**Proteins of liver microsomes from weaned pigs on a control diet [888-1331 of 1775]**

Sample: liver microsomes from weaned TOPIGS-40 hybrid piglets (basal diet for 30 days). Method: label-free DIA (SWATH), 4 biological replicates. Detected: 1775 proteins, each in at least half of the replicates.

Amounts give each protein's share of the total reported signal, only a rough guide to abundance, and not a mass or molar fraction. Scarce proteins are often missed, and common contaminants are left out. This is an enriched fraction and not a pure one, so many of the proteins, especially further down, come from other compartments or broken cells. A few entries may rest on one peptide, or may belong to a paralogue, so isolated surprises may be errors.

Gene,Protein name,Share (%),Detected in
LDHA,,0.02,4/4
CCDC22,,0.02,4/4
GJB1,,0.02,4/4
HAGH,,0.02,4/4
SFXN1,,0.02,4/4
ERAP1,,0.02,4/4
FKBP4,,0.02,4/4
PSMD14,,0.02,4/4
A1BG,,0.02,4/4
GMPPB,,0.02,4/4
PRELP,,0.02,4/4
SEPTIN2,,0.02,4/4
CDK5RAP3,,0.02,4/4
MTAP,,0.02,4/4
MAGT1,,0.02,4/4
ENPP1,,0.02,4/4
AP2A2,,0.02,4/4
PSME2,,0.02,4/4
AP1M1,,0.02,4/4
FOLR2,,0.02,4/4
SCLY,,0.02,4/4
SHMT2,,0.019,4/4
GNAI2,,0.019,4/4
AHSG,,0.019,4/4
CD68,,0.019,4/4
SARDH,,0.019,4/4
STAT3,,0.019,4/4
PDAP1,,0.019,4/4
GYS1,,0.019,4/4
COX6A1,,0.019,4/4
DPM1,,0.019,4/4
PSMD12,,0.019,4/4
NDUFA6,,0.019,4/4
LGALS9,,0.019,4/4
MRPS36,,0.019,4/4
SUCLG1,,0.019,4/4
RTN4,,0.019,4/4
ASPDH,,0.019,4/4
TALDO1,,0.019,4/4
SF3B3,,0.019,4/4
PSMD4,,0.019,4/4
EIF3H,,0.019,4/4
METTL7A,,0.019,4/4
PSMB3,,0.019,4/4
CNPY3,,0.019,4/4
DPYD,,0.019,4/4
SEC63,,0.019,4/4
YWHAB,,0.019,4/4
QPRT,,0.018,4/4
SERPINC1,,0.018,4/4
ADK,,0.018,4/4
ENOSF1,,0.018,4/4
NUCB2,,0.018,4/4
LOC100739741,Cytochrome P450 2C23,0.018,4/4
CACYBP,,0.018,4/4
HYI,,0.018,4/4
PSMB9,,0.018,4/4
PSMD2,,0.018,4/4
EZR,,0.018,4/4
ABHD14B,,0.018,4/4
PEX19,,0.018,4/4
SRP68,,0.018,4/4
MOGAT1,,0.018,4/4
NCLN,,0.018,4/4
CYP2B6B,,0.018,3/4
PSMD13,,0.018,4/4
ATP1B1,,0.018,4/4
AUP1,,0.018,4/4
CRP,,0.018,4/4
ACLY,,0.018,4/4
SERPINB1,,0.018,4/4
PSMC4,,0.018,4/4
IQGAP1,,0.018,4/4
RHOG,,0.018,4/4
MYO1B,,0.018,4/4
ARHGDIB,,0.018,4/4
TM9SF2,,0.018,4/4
SKP1,,0.018,4/4
IARS1,,0.018,4/4
RPL21,,0.018,4/4
UMPS,,0.018,4/4
STT3B,,0.018,4/4
LANCL1,,0.018,4/4
RAB2A,,0.017,4/4
TOMM70,,0.017,4/4
ACSS3,,0.017,4/4
LOC100518644,Glycine N-acyltransferase-like protein,0.017,4/4
PRRC1,,0.017,4/4
HSD3B7,,0.017,4/4
MCCC1,,0.017,4/4
GBA2,,0.017,4/4
DNAJA2,,0.017,4/4
ATP5PD,,0.017,4/4
BAG6,,0.017,4/4
CD14,,0.017,4/4
PCK1,,0.017,4/4
KHSRP,,0.017,4/4
EPRS1,,0.017,4/4
CREG1,,0.017,4/4
C8G,,0.017,4/4
CAPNS1,,0.017,4/4
CAPZB,,0.017,4/4
SLC25A22,,0.017,4/4
MAPK3,,0.017,4/4
TMX1,,0.017,4/4
KDSR,,0.017,4/4
MSMO1,,0.017,4/4
GNE,,0.017,4/4
TARS1,,0.017,4/4
MCCC2,,0.017,4/4
RSU1,,0.017,4/4
MBL1,,0.017,4/4
LOC106504545,Serpin domain-containing protein,0.017,4/4
LOC100524873,,0.017,4/4
CAPZA2,,0.017,4/4
FTH1,,0.017,4/4
SEPSECS,,0.017,4/4
SUB1,,0.017,4/4
LOC100626015,Nodal modulator 1,0.017,4/4
TAPBP,,0.017,4/4
LONP1,,0.017,4/4
MRPL12,,0.017,4/4
TWF1,,0.016,4/4
CYP20A1,,0.016,4/4
SGPL1,,0.016,4/4
ARPC1B,,0.016,4/4
STEAP3,,0.016,4/4
LSM3,,0.016,4/4
CPNE3,,0.016,4/4
GLRX5,,0.016,4/4
HEBP1,,0.016,4/4
HNRNPA3,,0.016,4/4
EIF3G,,0.016,4/4
COL6A6,,0.016,4/4
MACROD1,,0.016,4/4
MRI1,,0.016,4/4
IMMT,,0.016,4/4
MAPK1,,0.016,4/4
MESD,,0.016,4/4
GAMT,,0.016,4/4
DDB1,,0.016,4/4
SRSF6,,0.016,4/4
RAB4A,,0.016,4/4
GCLC,,0.016,4/4
EIF4A2,,0.016,4/4
DHX9,,0.016,4/4
U2AF2,,0.016,4/4
PRPSAP1,,0.016,4/4
GUSB,,0.016,4/4
CD59,,0.016,4/4
SEC23IP,,0.016,4/4
ABCF1,,0.016,4/4
AGPAT2,,0.016,4/4
TPM3,,0.016,4/4
MPC2,,0.016,4/4
ACTN4,,0.016,4/4
STAT2,,0.016,4/4
LCP1,,0.016,4/4
PDHX,,0.016,4/4
SNX5,,0.016,4/4
USO1,,0.016,4/4
STIM1,,0.016,4/4
TMEM97,,0.016,3/4
MIF,,0.016,4/4
DYNLRB1,,0.016,4/4
DERL1,,0.016,4/4
RUVBL2,,0.016,4/4
ISOC2,,0.015,4/4
SLC35B2,,0.015,4/4
ERGIC1,,0.015,4/4
HDGF,,0.015,4/4
FAF2,,0.015,4/4
AMDHD1,,0.015,4/4
NAAA,,0.015,4/4
GNMT,,0.015,4/4
DPM3,,0.015,4/4
LRRC59,,0.015,4/4
MYEF2,,0.015,4/4
NADK2,,0.015,4/4
CRYAB,,0.015,4/4
EIF2AK2,,0.015,4/4
RBMXL1,,0.015,4/4
CDC37,,0.015,4/4
SRP9,,0.015,4/4
PACSIN3,,0.015,4/4
TIMM8A,,0.015,4/4
GARS1,,0.015,4/4
PSMD9,,0.015,4/4
ENTPD5,,0.015,4/4
P4HA1,,0.015,4/4
ANP32A,,0.015,4/4
GMPR,,0.015,4/4
WDR1,,0.015,4/4
SUOX,,0.015,4/4
SNRPD1,,0.015,4/4
UPF1,,0.015,4/4
LACTB2,,0.015,4/4
GK,,0.015,4/4
SLC39A14,,0.015,4/4
RAC1,,0.015,4/4
SLC16A1,,0.015,4/4
HMGB1,,0.015,4/4
SYPL1,,0.015,4/4
NECAP2,,0.015,4/4
PRPS1,,0.015,4/4
ITIH2,,0.015,4/4
SPCS1,,0.015,4/4
RDH10,,0.015,4/4
SLC22A18,,0.015,4/4
SET,,0.015,4/4
PEPD,,0.015,3/4
GLG1,,0.015,4/4
SCAMP2,,0.015,4/4
IFI35,,0.015,4/4
NMT1,,0.014,4/4
IGF2R,,0.014,4/4
PXMP2,,0.014,4/4
AP2S1,,0.014,4/4
CHP1,,0.014,4/4
COTL1,,0.014,4/4
ANXA1,,0.014,4/4
FETUB,,0.014,4/4
ERO1A,,0.014,4/4
CFI,,0.014,4/4
MTDH,,0.014,4/4
PSMD5,,0.014,4/4
HM13,,0.014,4/4
PTRH2,,0.014,4/4
CSRP1,,0.014,4/4
LAMP1,,0.014,4/4
LOC100738056,Transmembrane protease serine,0.014,4/4
SEPTIN7,,0.014,4/4
LCLAT1,,0.014,4/4
UBASH3A,,0.014,4/4
APOA2,,0.014,4/4
RAB18,,0.014,4/4
SLC9A3R2,,0.014,4/4
PGM2,,0.014,4/4
VARS1,,0.014,4/4
HTATIP2,,0.014,4/4
LGALS3BP,,0.014,4/4
ATP6V0D1,,0.014,4/4
SPAG8,,0.014,4/4
CLU,,0.014,4/4
CARNS1,,0.014,4/4
DERA,,0.014,4/4
TXNDC17,,0.014,4/4
GAA,,0.014,4/4
NDUFB4,,0.014,4/4
UBA1,,0.014,4/4
GLA,,0.014,4/4
ACTR2,,0.014,4/4
ESYT1,,0.014,4/4
RBP4,,0.014,4/4
SCCPDH,,0.014,4/4
CTSC,,0.014,4/4
NDUFA8,,0.014,4/4
DYNLL2,,0.014,4/4
STIP1,,0.014,4/4
PAFAH1B1,,0.014,4/4
MYO1C,,0.014,4/4
GASK1B,,0.014,4/4
AGPAT3,,0.014,4/4
RUVBL1,,0.014,4/4
DPYSL2,,0.014,4/4
FKBP8,,0.014,4/4
ABCA6,,0.014,4/4
MAN1A1,,0.014,4/4
SLC25A15,,0.014,4/4
AP1S1,,0.014,4/4
IFI6,,0.014,4/4
COX7A1,,0.014,4/4
STAB1,,0.014,4/4
DDAH1,,0.014,4/4
LAMTOR5,,0.014,4/4
STOML2,,0.013,4/4
COL14A1,,0.013,4/4
GOLIM4,,0.013,4/4
ATP6V0A1,,0.013,4/4
SCAMP3,,0.013,4/4
PSMB8,,0.013,4/4
SPR,,0.013,4/4
IFI44,,0.013,4/4
EHD1,,0.013,4/4
USP10,,0.013,4/4
REEP5,,0.013,4/4
CNTRL,,0.013,4/4
RCN2,,0.013,4/4
CTSZ,,0.013,4/4
TJP1,,0.013,4/4
HSPA1B,,0.013,4/4
ARL6IP5,,0.013,4/4
GLDC,,0.013,4/4
NAA15,,0.013,4/4
NDUFS4,,0.013,3/4
CORO1A,,0.013,4/4
LAMTOR3,,0.013,4/4
FCGRT,,0.013,4/4
LOC100152150,Sulfotransferase,0.013,4/4
OLFML3,,0.013,4/4
CBR3,,0.013,4/4
LACTB,,0.013,4/4
CLINT1,,0.013,4/4
PACSIN2,,0.013,4/4
CD5L,,0.013,4/4
RALY,,0.013,4/4
CAPN1,,0.013,4/4
SERPINF2,,0.013,4/4
ABAT,,0.013,4/4
DCTN2,,0.013,4/4
MT-ND1,,0.013,3/4
HGFAC,,0.013,4/4
GSPT1,,0.013,4/4
NAPRT1,,0.013,4/4
EIF2S3,,0.013,4/4
PPP4R4,,0.013,4/4
FBLL1,,0.013,4/4
GATD3,,0.013,3/4
GHITM,,0.013,4/4
SORBS2,,0.013,4/4
SEC23B,,0.013,4/4
LOC100517803,Glycine N-acyltransferase-like protein,0.013,4/4
GGCT,,0.013,4/4
ST3GAL1,,0.013,4/4
AHSA1,,0.013,4/4
GLRX3,,0.013,4/4
EPS8L2,,0.013,4/4
SRP54,,0.013,4/4
UQCRFS1,,0.013,4/4
PPP2R1A,,0.013,4/4
HACL1,,0.013,4/4
SNRPD2,,0.013,4/4
NDUFV2,,0.012,3/4
CCDC47,,0.012,4/4
CASP10,,0.012,4/4
PPA1,,0.012,4/4
TDO2,,0.012,4/4
ALYREF,,0.012,4/4
NAXE,,0.012,4/4
CAB39,,0.012,4/4
LARS1,,0.012,4/4
DNAJC13,,0.012,4/4
MOGS,,0.012,4/4
FGL1,,0.012,4/4
PREB,,0.012,4/4
HSPA4,,0.012,4/4
ITGA1,,0.012,4/4
SFPQ,,0.012,4/4
NAP1L1,,0.012,4/4
RTCB,,0.012,4/4
RBP5,,0.012,4/4
GBA1,,0.012,4/4
AIMP1,,0.012,4/4
MATR3,,0.012,4/4
FUNDC2,,0.012,4/4
TPD52,,0.012,4/4
NARS1,,0.012,4/4
NDUFA9,,0.012,4/4
CASP3,,0.012,4/4
YARS1,,0.012,4/4
CNN3,,0.012,4/4
SELENOF,,0.012,4/4
RALA,,0.012,4/4
ECE1,,0.012,4/4
KCTD12,,0.012,4/4
OAS1,,0.012,4/4
L2HGDH,,0.012,4/4
PTMS,,0.012,4/4
LGALS1,,0.012,4/4
PBXIP1,,0.012,4/4
NPM1,,0.012,4/4
SMPDL3B,,0.012,4/4
ITGA5,,0.012,4/4
DHCR24,,0.012,4/4
SH3BGRL2,,0.012,4/4
RSC1A1,,0.012,4/4
TSFM,,0.012,4/4
SLC25A21,,0.012,4/4
SH3GLB2,,0.012,4/4
PAFAH1B2,,0.012,4/4
STAU1,,0.012,4/4
UBXN4,,0.012,4/4
RTP3,,0.012,4/4
ABCC6,,0.012,4/4
EEF1B,,0.012,3/4
ENTPD8,,0.012,4/4
ARPC1A,,0.012,4/4
SLC39A11,,0.012,4/4
DPP7,,0.012,4/4
APRT,,0.012,4/4
CYP7A1,,0.012,3/4
UFSP2,,0.012,4/4
TMED4,,0.012,4/4
CYC1,,0.012,4/4
LOC396684,Serpin domain-containing protein,0.012,4/4
SEL1L,,0.012,4/4
MIA2,,0.012,4/4
EEF1B2,,0.012,4/4
F2,,0.011,4/4
TOR1AIP2,,0.011,4/4
RBM39,,0.011,4/4
DCPS,,0.011,4/4
EML4,,0.011,4/4
HMOX2,,0.011,4/4
HNRNPL,,0.011,4/4
CLCC1,,0.011,4/4
TMSB4,,0.011,4/4
CRAT,,0.011,4/4
NPEPPS,,0.011,4/4
PDCD4,,0.011,4/4
RPL34,,0.011,3/4
PPID,,0.011,4/4
PAPSS2,,0.011,4/4
NEDD8,,0.011,4/4
IPO5,,0.011,4/4
CTNNB1,,0.011,4/4
NME1,,0.011,4/4
COX6C,,0.011,4/4
SHFL,,0.011,4/4
CD302,,0.011,4/4
MPDU1,,0.011,4/4
GART,,0.011,4/4
FLNA,,0.011,4/4
CARHSP1,,0.011,3/4
PGLS,,0.011,4/4
PAK2,,0.011,3/4
CTNND1,,0.011,4/4
DTD2,,0.011,4/4
TCIRG1,,0.011,4/4
NNMT,,0.011,4/4
NAPG,,0.011,4/4
HOGA1,,0.011,4/4
HIP1,,0.011,4/4
AP3B1,,0.011,3/4
DYNC1LI1,,0.011,4/4
RAB17,,0.011,4/4
NT5C2,,0.011,4/4
HMGCS1,,0.011,4/4
ECH1,,0.011,4/4
ATP6V1C1,,0.011,4/4
NDUFB7,,0.011,4/4
FADS2,,0.011,4/4
ATAD3A,,0.011,4/4
DNPEP,,0.011,4/4